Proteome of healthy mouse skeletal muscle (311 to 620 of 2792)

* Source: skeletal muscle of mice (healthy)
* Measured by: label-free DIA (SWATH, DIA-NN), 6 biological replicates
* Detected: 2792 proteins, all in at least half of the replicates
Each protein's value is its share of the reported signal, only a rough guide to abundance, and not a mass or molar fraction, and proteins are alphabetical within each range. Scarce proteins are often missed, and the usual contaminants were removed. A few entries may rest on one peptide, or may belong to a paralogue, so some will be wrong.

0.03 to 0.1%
Stress-70 protein, mitochondrial (Hspa9) [P38647]; Junctional sarcoplasmic reticulum protein 1 (Jsrp1) [Q3MI48]; Myelin protein P0 (Mpz) [P27573]; Proline-rich protein 33 (Prr33) [Q8C494]; Succinate dehydrogenase cytochrome b560 subunit, mitochondrial (Sdhc) [Q9CZB0]; Transaldolase (Taldo1) [Q93092]; Vesicle-associated membrane protein-associated protein A (Vapa) [Q9WV55].

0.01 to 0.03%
Iron-sulfur clusters transporter ABCB7, mitochondrial (Abcb7) [Q61102]; Mitochondrial potassium channel ATP-binding subunit (Abcb8) [Q9CXJ4]; Complex I assembly factor ACAD9, mitochondrial (Acad9) [Q8JZN5]; Short-chain specific acyl-CoA dehydrogenase, mitochondrial (Acads) [Q07417]; Acyl-coenzyme A thioesterase 13 (Acot13) [Q9CQR4]; Low molecular weight phosphotyrosine protein phosphatase (Acp1) [Q9D358]; Long-chain-fatty-acid--CoA ligase 6 (Acsl6) [Q91WC3]; Actin, gamma-enteric smooth muscle (Actg2) [P63268]; Alcohol dehydrogenase class-3 (Adh5) [P28474]; 2-aminoethanethiol dioxygenase (Ado) [Q6PDY2]; Adenylosuccinate lyase (Adsl) [P54822]; Adenosylhomocysteinase (Ahcy) [P50247]; Alpha-2-HS-glycoprotein (Ahsg) [P29699]; Aldo-keto reductase family 1, member B10 (aldose reductase) (Akr1b10) [G5E895]; Aldose reductase-related protein 2 (Akr1b8) [P45377]; Delta-1-pyrroline-5-carboxylate dehydrogenase, mitochondrial (Aldh4a1) [Q8CHT0]; Annexin A2 (Anxa2) [P07356]; Annexin A5 (Anxa5) [P48036]; Amine oxidase [copper-containing] 3 (Aoc3) [O70423]; AP-2 complex subunit mu (Ap2m1) [P84091]; C->U-editing enzyme APOBEC-2 (Apobec2) [Q9WV35]; MICOS complex subunit Mic26 (Apoo) [Q9DCZ4]; Aquaporin-1 (Aqp1) [Q02013]; ADP-ribosylation factor 2 (Arf2) [Q8BSL7]; ADP-ribosylation factor 5 (Arf5) [P84084]; Rho GDP-dissociation inhibitor 1 (Arhgdia) [Q99PT1]; PRA1 family protein 3 (Arl6ip5) [Q8R5J9].
Arsenite methyltransferase (As3mt) [Q91WU5]; Aspartyl/asparaginyl beta-hydroxylase (Asph) [Q8BSY0]; Asporin (Aspn) [Q99MQ4]; Isoaspartyl peptidase/L-asparaginase (Asrgl1) [Q8C0M9]; Atlastin-2 (Atl2) [Q6PA06]; Sodium/potassium-transporting ATPase subunit beta-2 (Atp1b2) [P14231]; Sarcoplasmic/endoplasmic reticulum calcium ATPase 2 (Atp2a2) [O55143]; Branched-chain-amino-acid aminotransferase, mitochondrial (Bcat2) [O35855]; Bisphosphoglycerate mutase (Bpgm) [P15327]; Basigin (Bsg) [P18572]; Complement C3 (C3) [P01027]; Carbonic anhydrase 2 (Ca2) [P00920]; Calreticulin (Calr) [P14211]; Calcium/calmodulin-dependent protein kinase type II subunit gamma (Camk2g) [Q923T9]; Cullin-associated NEDD8-dissociated protein 2 (Cand2) [Q6ZQ73]; Calpain-1 catalytic subunit (Capn1) [O35350]; Calpain small subunit 1 (Capns1) [O88456]; Carnosine N-methyltransferase (Carnmt1) [Q80UY1]; Calsequestrin-2 (Casq2) [O09161]; Caveolin-1 (Cav1) [P49817]; Caveolin-3 (Cav3) [P51637]; Caveolae-associated protein 4 (Cavin4) [A2AMM0]; Carbonyl reductase [NADPH] 1 (Cbr1) [P48758]; T-complex protein 1 subunit zeta (Cct6a) [P80317]; Platelet glycoprotein 4 (Cd36) [Q08857]; Cadherin EGF LAG seven-pass G-type receptor 3 (Celsr3) [Q91ZI0]; Carboxylesterase 1C (Ces1c) [P23953].
Carboxylesterase 1D (Ces1d) [Q8VCT4]; MICOS complex subunit Mic19 (Chchd3) [Q9CRB9]; Citramalyl-CoA lyase, mitochondrial (Clybl) [Q8R4N0]; Carboxymethylenebutenolidase homolog (Cmbl) [Q8R1G2]; Collagen alpha-1(I) chain (Col1a1) [P11087]; Collagen, type VI, alpha 3 (Col6a3) [E9PWQ3]; Carnitine O-palmitoyltransferase 1, muscle isoform (Cpt1b) [Q924X2]; Carnitine O-palmitoyltransferase 2, mitochondrial (Cpt2) [P52825]; Cathepsin D (Ctsd) [P18242]; Lipoamide acyltransferase component of branched-chain alpha-keto acid dehydrogenase complex, mitochondrial (Dbt) [P53395]; 2,4-dienoyl-CoA reductase [(3E)-enoyl-CoA-producing], mitochondrial (Decr1) [Q9CQ62]; Trans-1,2-dihydrobenzene-1,2-diol dehydrogenase (Dhdh) [Q9DBB8]; Disks large homolog 1 (Dlg1) [Q811D0]; Dystrophin (Dmd) [P11531]; Dihydropyrimidinase-related protein 2 (Dpysl2) [O08553]; Cytoplasmic dynein 1 heavy chain 1 (Dync1h1) [Q9JHU4]; Enoyl-CoA delta isomerase 1, mitochondrial (Eci1) [P42125]; Elongation factor 1-beta (Eef1b) [O70251]; Elongation factor 1-delta (Eef1d) [P57776]; EH domain-containing protein 2 (Ehd2) [Q8BH64]; Eukaryotic translation initiation factor 3 subunit J-A (Eif3j1) [Q3UGC7]; Eukaryotic initiation factor 4A-I (Eif4a1) [P60843]; Eukaryotic initiation factor 4A-II (Eif4a2) [P10630]; Elongin-B (Elob) [P62869]; Mammalian ependymin-related protein 1 (Epdr1) [Q99M71]; Bifunctional glutamate/proline--tRNA ligase (Eprs1) [Q8CGC7]; S-formylglutathione hydrolase (Esd) [Q9R0P3].
Electron transfer flavoprotein-ubiquinone oxidoreductase, mitochondrial (Etfdh) [Q921G7]; Ubiquitin-like FUBI-ribosomal protein eS30 fusion protein (Fau) [P62862]; Fibrillin-1 (Fbn1) [Q61554]; Fructose-1,6-bisphosphatase isozyme 2 (Fbp2) [P70695]; Fibromodulin (Fmod) [P50608]; Fibronectin type III domain-containing protein 3B (Fndc3b) [Q6NWW9]; Ferritin heavy chain (Fth1) [P09528]; Ferritin light chain 1 (Ftl1) [P29391]; FUN14 domain-containing protein 2 (Fundc2) [Q9D6K8]; Rab GDP dissociation inhibitor beta (Gdi2) [Q61598]; Glutaredoxin-3 (Glrx3) [Q9CQM9]; Glutamate dehydrogenase 1, mitochondrial (Glud1) [P26443]; Glutamine synthetase (Glul) [P15105]; Guanine nucleotide-binding protein G(s) subunit alpha isoforms XLas (Gnas) [Q6R0H7]; Guanine nucleotide-binding protein G(I)/G(S)/G(T) subunit beta-1 (Gnb1) [P62874]; Glycerol-3-phosphate dehydrogenase 1-like protein (Gpd1l) [Q3ULJ0]; Alanine aminotransferase 1 (Gpt) [Q8QZR5]; Glutathione peroxidase 3 (Gpx3) [P46412]; Glutathione S-transferase Mu 5 (Gstm5) [P48774]; Histone H1.0 (H1-0) [P10922]; Histone H2A type 1-B (H2ac4/H2ac6/H2ac7/…) [C0HKE1]; Histone H3.3C (H3-5/H3c1/H3c2/…) [P02301]; Very-long-chain (3R)-3-hydroxyacyl-CoA dehydratase 1 (Hacd1) [Q9QY80]; E3 ubiquitin-protein ligase HECTD1 (Hectd1) [Q69ZR2]; Hexokinase-2 (Hk2) [O08528]; Signal peptide peptidase (Hm13) [Q9D8V0]; Hemopexin (Hpx) [Q91X72].
Histidine rich calcium binding protein (Hrc) [G5E8J6]; 3-hydroxyacyl-CoA dehydrogenase type-2 (Hsd17b10) [O08756]; Heat shock 70 kDa protein 1B (Hspa1b) [P17879]; Heat shock protein beta-2 (Hspb2) [Q99PR8]; Isovaleryl-CoA dehydrogenase, mitochondrial (Ivd) [Q9JHI5]; Junctophilin-1 (Jph1) [Q9ET80]; Junctophilin-2 (Jph2) [Q9ET78]; Kelch-like protein 31 (Klhl31) [Q8BWA5]; Kininogen-1 (Kng1) [O08677]; Keratin, type I cytoskeletal 18 (Krt18) [P05784]; Lysosome-associated membrane glycoprotein 1 (Lamp1) [P11438]; L-lactate dehydrogenase B chain (Ldhb) [P16125]; LIM and senescent cell antigen-like-containing domain protein 1 (Lims1) [Q99JW4]; Prelamin-A/C (Lmna) [P48678]; Acyl-protein thioesterase 1 (Lypla1) [P97823]; Amine oxidase [flavin-containing] B (Maob) [Q8BW75]; Microtubule-associated protein 4 (Map4) [P27546]; Mitogen-activated protein kinase 12 (Mapk12) [O08911]; Glutathione S-transferase 3, mitochondrial (Mgst3) [Q9CPU4]; Mannose-6-phosphate isomerase (Mpi) [Q924M7]; Large ribosomal subunit protein uL11m (Mrpl11) [Q9CQF0]; Large ribosomal subunit protein mL45 (Mrpl45) [Q9D0Q7]; Moesin (Msn) [P26041]; Cytochrome b (Mt-Cyb) [P00158]; ATP synthase F(0) complex subunit a (Mtatp6) [P00848]; ATP synthase F(0) complex subunit 8 (Mtatp8) [P03930]; Mitochondrial carrier homolog 2 (Mtch2) [Q791V5].
C-1-tetrahydrofolate synthase, cytoplasmic (Mthfd1) [Q922D8]; NADH-ubiquinone oxidoreductase chain 1 (Mtnd1) [P03888]; NADH-ubiquinone oxidoreductase chain 4 (Mtnd4) [P03911]; Myosin-1 (Myh1) [Q5SX40]; Myosin, heavy polypeptide 13, skeletal muscle (Myh13) [B1AR69]; Myozenin-3 (Myoz3) [Q8R4E4]; Nascent polypeptide-associated complex subunit alpha, muscle-specific form (Naca) [P70670]; Nucleosome assembly protein 1-like 4 (Nap1l4) [Q78ZA7]; NAD(P)H-hydrate epimerase (Naxe) [Q8K4Z3]; NADH dehydrogenase [ubiquinone] 1 alpha subcomplex subunit 11 (Ndufa11) [Q9D8B4]; NADH dehydrogenase [ubiquinone] 1 alpha subcomplex subunit 3 (Ndufa3) [Q9CQ91]; NADH dehydrogenase [ubiquinone] 1 alpha subcomplex subunit 5 (Ndufa5) [Q9CPP6]; NADH dehydrogenase [ubiquinone] 1 alpha subcomplex subunit 7 (Ndufa7) [Q9Z1P6]; NADH dehydrogenase [ubiquinone] 1 beta subcomplex subunit 1 (Ndufb1) [P0DN34]; NADH dehydrogenase [ubiquinone] 1 beta subcomplex subunit 6 (Ndufb6) [Q3UIU2]; NADH dehydrogenase [ubiquinone] 1 beta subcomplex subunit 7 (Ndufb7) [Q9CR61]; NADH dehydrogenase [ubiquinone] 1 beta subcomplex subunit 8, mitochondrial (Ndufb8) [Q9D6J5]; NADH dehydrogenase [ubiquinone] 1 beta subcomplex subunit 9 (Ndufb9) [Q9CQJ8]; NADH dehydrogenase [ubiquinone] iron-sulfur protein 6, mitochondrial (Ndufs6) [P52503]; Ubiquitin-like protein NEDD8 (Nedd8) [P29595]; Puromycin-sensitive aminopeptidase (Npepps) [Q11011]; Nuclear transport factor 2 (Nutf2) [P61971]; Ornithine aminotransferase, mitochondrial (Oat) [P29758]; Mimecan (Ogn) [Q62000]; Succinyl-CoA:3-ketoacid coenzyme A transferase 1, mitochondrial (Oxct1) [Q9D0K2]; Protein disulfide-isomerase (P4hb) [P09103]; Polyadenylate-binding protein (Pabpc4) [Q6PHQ9].
Pyruvate carboxylase, mitochondrial (Pc) [Q05920]; Poly(rC)-binding protein 1 (Pcbp1) [P60335]; Protein-L-isoaspartate(D-aspartate) O-methyltransferase (Pcmt1) [P23506]; PDZ and LIM domain protein 3 (Pdlim3) [O70209]; Profilin-1 (Pfn1) [P62962]; Glycerol-3-phosphate phosphatase (Pgp) [Q8CHP8]; Prohibitin 1 (Phb1) [P67778]; Prohibitin-2 (Phb2) [O35129]; Perilipin-4 (Plin4) [O88492]; Pyridoxal phosphate homeostasis protein (Plpbp) [Q9Z2Y8]; Inorganic pyrophosphatase 2, mitochondrial (Ppa2) [Q91VM9]; Serine/threonine-protein phosphatase 2A catalytic subunit beta isoform (Ppp2cb) [P62715]; Protein phosphatase 3 catalytic subunit alpha (Ppp3ca) [P63328]; Peroxiredoxin-6 (Prdx6) [O08709]; Prolyl endopeptidase (Prep) [Q9QUR6]; cAMP-dependent protein kinase catalytic subunit alpha (Prkaca) [P05132]; Ribose-phosphate pyrophosphokinase 1 (Prps1) [Q9D7G0]; Proteasome subunit alpha type-1 (Psma1) [Q9R1P4]; Proteasome subunit alpha type-4 (Psma4) [Q9R1P0]; Proteasome subunit alpha type-6 (Psma6) [Q9QUM9]; Proteasome subunit alpha type-7 (Psma7) [Q9Z2U0]; Proteasome subunit beta type-1 (Psmb1) [O09061]; Proteasome subunit beta type-2 (Psmb2) [Q9R1P3]; Proteasome subunit beta type-4 (Psmb4) [P99026]; Proteasome subunit beta type-6 (Psmb6) [Q60692]; Proteasome subunit beta type-7 (Psmb7) [P70195]; 26S proteasome regulatory subunit 10B (Psmc6) [P62334].
Pregnancy zone protein (Pzp) [Q61838]; Dihydropteridine reductase (Qdpr) [Q8BVI4]; Ras-related protein Rab-10 (Rab10) [P61027]; Ras-related protein Rab-11B (Rab11b) [P46638]; Ras-related protein Rab-18 (Rab18) [P35293]; Ras-related protein Rab-2A (Rab2a) [P53994]; Ras-related protein Rab-7a (Rab7a) [P51150]; Geranylgeranyl transferase type-2 subunit alpha (Rabggta) [Q9JHK4]; Ras-related C3 botulinum toxin substrate 1 (Rac1) [P63001]; Ras-related C3 botulinum toxin substrate 2 (Rac2) [Q05144]; Small ribosomal subunit protein RACK1 (Rack1) [P68040]; GTP-binding nuclear protein Ran (Ran) [P62827]; Ras-related protein Rap-1A (Rap1a) [P62835]; Radixin (Rdx) [P26043]; Receptor expression-enhancing protein 5 (Reep5) [Q60870]; Transforming protein RhoA (Rhoa) [Q9QUI0]; Rho-related GTP-binding protein RhoG (Rhog) [P84096]; Ribonuclease inhibitor (Rnh1) [Q91VI7]; Reactive oxygen species modulator 1 (Romo1) [P60603]; Large ribosomal subunit protein uL16 (Rpl10) [Q6ZWV3]; Large ribosomal subunit protein uL1 (Rpl10a) [P53026]; Large ribosomal subunit protein uL5 (Rpl11) [Q9CXW4]; Large ribosomal subunit protein uL11 (Rpl12) [P35979]; Large ribosomal subunit protein eL13 (Rpl13) [P47963]; Large ribosomal subunit protein uL13 (Rpl13a) [P19253]; Large ribosomal subunit protein eL14 (Rpl14) [Q9CR57]; Large ribosomal subunit protein eL15 (Rpl15) [Q9CZM2].
Large ribosomal subunit protein uL22 (Rpl17) [Q9CPR4]; Large ribosomal subunit protein eL22 (Rpl22) [P67984]; Large ribosomal subunit protein uL23 (Rpl23a) [P62751]; Large ribosomal subunit protein uL24 (Rpl26) [P61255]; Large ribosomal subunit protein eL27 (Rpl27) [P61358]; Large ribosomal subunit protein uL15 (Rpl27a) [P14115]; Large ribosomal subunit protein eL30 (Rpl30) [P62889]; Large ribosomal subunit protein eL31 (Rpl31) [P62900]; Large ribosomal subunit protein eL32 (Rpl32) [P62911]; Large ribosomal subunit protein eL33 (Rpl35a) [O55142]; Large ribosomal subunit protein eL36 (Rpl36) [P47964]; Large ribosomal subunit protein uL4 (Rpl4) [Q9D8E6]; Large ribosomal subunit protein eL6 (Rpl6) [P47911]; Large ribosomal subunit protein uL30 (Rpl7) [P14148]; Large ribosomal subunit protein eL8 (Rpl7a) [P12970]; Large ribosomal subunit protein uL2 (Rpl8) [P62918]; Large ribosomal subunit protein uL10 (Rplp0) [P14869]; Large ribosomal subunit protein P2 (Rplp2) [P99027]; Small ribosomal subunit protein uS17 (Rps11) [P62281]; Small ribosomal subunit protein eS12 (Rps12) [P63323]; Small ribosomal subunit protein uS15 (Rps13) [P62301]; Small ribosomal subunit protein uS11 (Rps14) [P62264]; Small ribosomal subunit protein uS8 (Rps15a) [P62245]; Small ribosomal subunit protein uS9 (Rps16) [P14131]; Small ribosomal subunit protein eS17 (Rps17) [P63276]; Small ribosomal subunit protein eS19 (Rps19) [Q9CZX8]; Small ribosomal subunit protein uS5 (Rps2) [P25444].
Small ribosomal subunit protein uS10 (Rps20) [P60867]; Small ribosomal subunit protein eS21 (Rps21) [Q9CQR2]; Small ribosomal subunit protein eS25 (Rps25) [P62852]; Small ribosomal subunit protein eS26 (Rps26) [P62855]; Small ribosomal subunit protein eS27-like (Rps27l) [Q6ZWY3]; Small ribosomal subunit protein eS28 (Rps28) [P62858]; Small ribosomal subunit protein uS3 (Rps3) [P62908]; Small ribosomal subunit protein eS4 (Rps4x) [P62702]; Small ribosomal subunit protein uS7 (Rps5) [P97461]; Small ribosomal subunit protein eS6 (Rps6) [P62754]; Ribosomal protein S6 kinase alpha-3 (Rps6ka3) [P18654]; Small ribosomal subunit protein eS7 (Rps7) [P62082]; Small ribosomal subunit protein eS8 (Rps8) [P62242]; Small ribosomal subunit protein uS4 (Rps9) [Q6ZWN5]; Small ribosomal subunit protein uS2 (Rpsa) [P14206]; Sorting and assembly machinery component 50 homolog (Samm50) [Q8BGH2]; Saccharopine dehydrogenase-like oxidoreductase (Sccpdh) [Q8R127]; Succinate dehydrogenase [ubiquinone] cytochrome b small subunit, mitochondrial (Sdhd) [Q9CXV1]; Epimerase family protein SDR39U1 (Sdr39u1) [Q5M8N4]; Serpin B6 (Serpinb6) [Q60854]; Monocarboxylate transporter 4 (Slc16a3) [P57787]; Mitochondrial carnitine/acylcarnitine carrier protein (Slc25a20) [Q9Z2Z6]; ADP/ATP translocase 2 (Slc25a5) [P51881]; Solute carrier family 37 (Glucose-6-phosphate transporter), member 4 (Slc37a4) [Q9D1F9]; Solute carrier family 41 member 3 (Slc41a3) [Q921R8]; Spermine synthase (Sms) [P97355]; Striated muscle-specific serine/threonine-protein kinase (Speg) [Q62407].
Sepiapterin reductase (Spr) [Q64105]; Spectrin beta chain, erythrocytic (Sptb) [P15508]; Sulfide:quinone oxidoreductase, mitochondrial (Sqor) [Q9R112]; Metalloreductase STEAP4 (Steap4) [Q923B6]; Stress-induced-phosphoprotein 1 (Stip1) [Q60864]; Serine-threonine kinase receptor-associated protein (Strap) [Q9Z1Z2]; Surfeit locus protein 4 (Surf4) [Q64310]; Synaptopodin-2 (Synpo2) [Q91YE8]; Synaptophysin-like protein 1 (Sypl1) [O09117]; T-complex protein 1 subunit alpha (Tcp1) [P11983]; Very-long-chain enoyl-CoA reductase (Tecr) [Q9CY27]; Protein-glutamine gamma-glutamyltransferase 2 (Tgm2) [P21981]; Fructose-2,6-bisphosphatase TIGAR (Tigar) [Q8BZA9]; Mitochondrial import inner membrane translocase subunit Tim21 (Timm21) [Q8CCM6]; Talin-2 (Tln2) [Q71LX4]; Tropomyosin alpha-4 chain (Tpm4) [Q6IRU2]; Translationally-controlled tumor protein (Tpt1) [P63028]; Triadin (Trdn) [E9Q9K5]; Transthyretin (Ttr) [P07309]; Tubulin alpha-1C chain (Tuba1c) [P68373]; Tubulin beta-4A chain (Tubb4a) [Q9D6F9]; Elongation factor Tu, mitochondrial (Tufm) [Q8BFR5]; Ubiquitin-like modifier-activating enzyme 1 (Uba1) [Q02053]; Ubiquitin-conjugating enzyme E2 L3 (Ube2l3) [P68037]; E3 UFM1-protein ligase 1 (Ufl1) [Q8CCJ3]; UDP-glucose:glycoprotein glucosyltransferase 1 (Uggt1) [Q6P5E4]; Cytochrome b-c1 complex subunit 6, mitochondrial (Uqcrh) [P99028].
Vesicle-associated membrane protein-associated protein B (Vapb) [Q9QY76]; Vinculin (Vcl) [Q64727]; WD repeat-containing protein 1 (Wdr1) [O88342]; Y-box-binding protein 3 (Ybx3) [Q9JKB3]; 14-3-3 protein theta (Ywhaq) [P68254]; 14-3-3 protein zeta/delta (Ywhaz) [P63101].